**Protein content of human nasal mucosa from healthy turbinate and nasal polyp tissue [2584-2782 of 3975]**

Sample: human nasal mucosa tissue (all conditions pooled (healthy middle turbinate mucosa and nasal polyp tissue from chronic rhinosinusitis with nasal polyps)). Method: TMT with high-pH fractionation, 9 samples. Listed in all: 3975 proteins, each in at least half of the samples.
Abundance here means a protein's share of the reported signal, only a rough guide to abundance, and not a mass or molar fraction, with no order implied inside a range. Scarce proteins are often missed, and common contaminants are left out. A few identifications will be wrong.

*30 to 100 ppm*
gene	name
ABCF1	ATP-binding cassette sub-family F member 1
ACOT13	Acyl-coenzyme A thioesterase 13
ACSF2	Medium-chain acyl-CoA ligase ACSF2, mitochondrial
ADRM1	Proteasomal ubiquitin receptor ADRM1
ALDH5A1	Succinate-semialdehyde dehydrogenase, mitochondrial
ALG5	Dolichyl-phosphate beta-glucosyltransferase
ALPL	Alkaline phosphatase, tissue-nonspecific isozyme
ANKRD30A	Ankyrin repeat domain-containing protein 30A
AP1B1	AP-1 complex subunit beta-1
APOOL	MICOS complex subunit MIC27
ARFGEF2	Brefeldin A-inhibited guanine nucleotide-exchange protein 2
ARHGEF12	Rho guanine nucleotide exchange factor 12
ARID1B	AT-rich interactive domain-containing protein 1B
ARRB2	Beta-arrestin-2
ATP5MG	ATP synthase F(0) complex subunit g, mitochondrial
BBS4	BBSome complex member BBS4
BCKDHA	2-oxoisovalerate dehydrogenase subunit alpha, mitochondrial
BNIP1	Vesicle transport protein SEC20
BPNT1	3'(2'),5'-bisphosphate nucleotidase 1
BRD8	Bromodomain-containing protein 8
BTN3A3	Butyrophilin subfamily 3 member A3
C1QB	Complement C1q subcomponent subunit B
C1QC	Complement C1q subcomponent subunit C
C2	Complement C2
CARS1	Cysteine--tRNA ligase, cytoplasmic
CBX5	Chromobox protein homolog 5
CCS	Copper chaperone for superoxide dismutase
CD93	Complement component C1q receptor
CDKN2C	Cyclin-dependent kinase 4 inhibitor C
CENPC	Centromere protein C
CETN2	Centrin-2
CFHR1	Complement factor H-related protein 1
CFL2	Cofilin-2
CGGBP1	CGG triplet repeat-binding protein 1
CHMP6	Charged multivesicular body protein 6
COQ8A	Atypical kinase COQ8A, mitochondrial
CSNK1A1	Casein kinase I isoform alpha
CSNK1G3	Casein kinase I isoform gamma-3
CSTF2	Cleavage stimulation factor subunit 2
CTSS	Cathepsin S
CWF19L1	CWF19-like protein 1
CYBB	NADPH oxidase 2
CYBRD1	Plasma membrane ascorbate-dependent reductase CYBRD1
DAP3	Small ribosomal subunit protein mS29
DDT	D-dopachrome decarboxylase
DDX27	Probable ATP-dependent RNA helicase DDX27
DENR	Density-regulated protein
DERA	Deoxyribose-phosphate aldolase
DNAH8	Dynein axonemal heavy chain 8
DNAJB9	DnaJ homolog subfamily B member 9
DOCK8	Dedicator of cytokinesis protein 8
DPYSL5	Dihydropyrimidinase-related protein 5
EFEMP2	EGF-containing fibulin-like extracellular matrix protein 2
EFR3A	Protein EFR3 homolog A
EIF4B	Eukaryotic translation initiation factor 4B
EIF4E	Eukaryotic translation initiation factor 4E
ENDOD1	Endonuclease domain-containing 1 protein
ENDOG	Endonuclease G, mitochondrial
ENO3	Beta-enolase
EXOSC10	Exosome complex component 10
FAF2	FAS-associated factor 2
FAH	Fumarylacetoacetase
FAS	Tumor necrosis factor receptor superfamily member 6
FCHO2	F-BAR domain only protein 2
FOCAD	Focadhesin
GALNT3	Polypeptide N-acetylgalactosaminyltransferase 3
GMPPB	Mannose-1-phosphate guanylyltransferase catalytic subunit beta
GNPAT	Dihydroxyacetone phosphate acyltransferase
GOLGA2	Golgin subfamily A member 2
GOLIM4	Golgi integral membrane protein 4
GOPC	Golgi-associated PDZ and coiled-coil motif-containing protein
GOSR1	Golgi SNAP receptor complex member 1
GRPEL1	GrpE protein homolog 1, mitochondrial
HDAC6	Protein deacetylase HDAC6
HECTD1	E3 ubiquitin-protein ligase HECTD1
HECTD3	E3 ubiquitin-protein ligase HECTD3
HEXA	Beta-hexosaminidase subunit alpha
HMGCS2	Hydroxymethylglutaryl-CoA synthase, mitochondrial
HS1BP3	HCLS1-binding protein 3
HTRA2	Serine protease HTRA2, mitochondrial
IGHV3-72	Immunoglobulin heavy variable 3-72
IGKV3D-20	Immunoglobulin kappa variable 3D-20
IGLV3-27	Immunoglobulin lambda variable 3-27
INTS1	Integrator complex subunit 1
INTS13	Integrator complex subunit 13
ITGA9	Integrin alpha-9
ITIH5	Inter-alpha-trypsin inhibitor heavy chain H5
JAK1	Tyrosine-protein kinase JAK1
JPH2	Junctophilin-2
KIF21A	Kinesin-like protein KIF21A
KLHL22	Kelch-like protein 22
LMF1	Lipase maturation factor 1
LRCH1	Leucine-rich repeat and calponin homology domain-containing protein 1
LTBP4	Latent-transforming growth factor beta-binding protein 4
LZIC	Protein LZIC
MAP3K7	Mitogen-activated protein kinase kinase kinase 7
MARK3	MAP/microtubule affinity-regulating kinase 3
MDP1	Magnesium-dependent phosphatase 1
METAP2	Methionine aminopeptidase 2
MMRN2	Multimerin-2
MOV10	Helicase MOV-10
MRPS17	Small ribosomal subunit protein uS17m
MRPS33	Small ribosomal subunit protein mS33
MRPS9	Small ribosomal subunit protein uS9m
MST1	Hepatocyte growth factor-like protein
MTMR1	Phosphatidylinositol-3-phosphate phosphatase MTMR1
MYCBP2	E3 ubiquitin-protein ligase MYCBP2
N4BP1	NEDD4-binding protein 1
NASP	Nuclear autoantigenic sperm protein
NDUFS7	NADH dehydrogenase [ubiquinone] iron-sulfur protein 7, mitochondrial
NEGR1	Neuronal growth regulator 1
NELFB	Negative elongation factor B
NFIB	Nuclear factor 1 B-type
NFS1	Cysteine desulfurase
NHERF2	Na(+)/H(+) exchange regulatory cofactor NHE-RF2
NHP2	H/ACA ribonucleoprotein complex subunit 2
NOLC1	Nucleolar and coiled-body phosphoprotein 1
NRBP1	Nuclear receptor-binding protein
NT5DC1	5'-nucleotidase domain-containing protein 1
NUP37	Nucleoporin Nup37
OCIAD2	OCIA domain-containing protein 2
ODR4	Protein odr-4 homolog
OLFM4	Olfactomedin-4
OPA3	Optic atrophy 3 protein
OTULINL	Inactive ubiquitin thioesterase OTULINL
PAFAH1B3	Platelet-activating factor acetylhydrolase IB subunit alpha1
PAK1	Serine/threonine-protein kinase PAK 1
PARP14	Protein mono-ADP-ribosyltransferase PARP14
PDCD6	Programmed cell death protein 6
PDK1	[Pyruvate dehydrogenase (acetyl-transferring)] kinase isozyme 1, mitochondrial
PES1	Pescadillo homolog
PFDN1	Prefoldin subunit 1
PGAP1	GPI inositol-deacylase
PLAC9	Placenta-specific protein 9
PLCB4	1-phosphatidylinositol 4,5-bisphosphate phosphodiesterase beta-4
PLOD3	Multifunctional procollagen lysine hydroxylase and glycosyltransferase LH3
PON2	Serum paraoxonase/arylesterase 2
PPP1R18	Phostensin
PPP1R9B	Neurabin-2
PPP2R5E	Serine/threonine-protein phosphatase 2A 56 kDa regulatory subunit epsilon isoform
PPP3CB	Serine/threonine-protein phosphatase 2B catalytic subunit beta isoform
PRKAR2B	cAMP-dependent protein kinase type II-beta regulatory subunit
PRPF31	U4/U6 small nuclear ribonucleoprotein Prp31
PRPSAP1	Phosphoribosyl pyrophosphate synthase-associated protein 1
PRXL2B	Prostamide/prostaglandin F synthase
PTPN11	Tyrosine-protein phosphatase non-receptor type 11
PTRHD1	Putative peptidyl-tRNA hydrolase PTRHD1
QSOX1	Sulfhydryl oxidase 1
RAB27B	Ras-related protein Rab-27B
RAB4A	Ras-related protein Rab-4A
RASIP1	Ras-interacting protein 1
RNASEL	2-5A-dependent ribonuclease
RNF123	E3 ubiquitin-protein ligase RNF123
RPA3	Replication protein A 14 kDa subunit
RPL29	Large ribosomal subunit protein eL29
RPS15	Small ribosomal subunit protein uS19
RPS26	Small ribosomal subunit protein eS26
RPS4Y1	Small ribosomal subunit protein eS4, Y isoform 1
RRAGB	Ras-related GTP-binding protein B
SAMM50	Sorting and assembly machinery component 50 homolog
SART1	U4/U6.U5 tri-snRNP-associated protein 1
SDF2	Stromal cell-derived factor 2
SEH1L	Nucleoporin SEH1
SGSH	N-sulphoglucosamine sulphohydrolase
SHTN1	Shootin-1
SLC16A3	Monocarboxylate transporter 4
SLC26A2	Sulfate transporter
SLC27A1	Long-chain fatty acid transport protein 1
SLC27A4	Long-chain fatty acid transport protein 4
SNX27	Sorting nexin-27
SON	Protein SON
SRSF7	Serine/arginine-rich splicing factor 7
STAMBP	STAM-binding protein
STRBP	Spermatid perinuclear RNA-binding protein
STX18	Syntaxin-18
STX4	Syntaxin-4
STX7	Syntaxin-7
SUN2	SUN domain-containing protein 2
SYNRG	Synergin gamma
TAPBPL	Tapasin-related protein
TBCE	Tubulin-specific chaperone E
TBRG4	FAST kinase domain-containing protein 4
THOP1	Thimet oligopeptidase
TIMM10	Mitochondrial import inner membrane translocase subunit Tim10
TNS2	Tensin-2
TPD52	Tumor protein D52
TRA2B	Transformer-2 protein homolog beta
TRIR	Telomerase RNA component interacting RNase
TSC2	Tuberin
TTC1	Tetratricopeptide repeat protein 1
U2AF1	Splicing factor U2AF 35 kDa subunit
UACA	Uveal autoantigen with coiled-coil domains and ankyrin repeats
UBE2V1	Ubiquitin-conjugating enzyme E2 variant 1
UBE2Z	Ubiquitin-conjugating enzyme E2 Z
UBXN7	UBX domain-containing protein 7
VCAM1	Vascular cell adhesion protein 1
WDR19	WD repeat-containing protein 19
XPO4	Exportin-4
XRCC1	DNA repair protein XRCC1